Callithrix jacchus HSPB1 Heat shock 27 kDa protein

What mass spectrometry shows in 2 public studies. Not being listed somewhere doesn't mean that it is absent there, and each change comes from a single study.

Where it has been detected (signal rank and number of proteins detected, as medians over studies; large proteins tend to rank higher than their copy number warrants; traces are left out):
- testis | rank 320 of 2500 (1 study)
- testicular peritubular cells | rank 330 of 2200 (1 study)

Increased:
- bleomycin (25 µg/ml, 24 h, analysed after 10 days) vs DMSO vehicle — immortalized marmoset testicular peritubular cells (iMKTPC) in culture — 1.7-fold (n=4)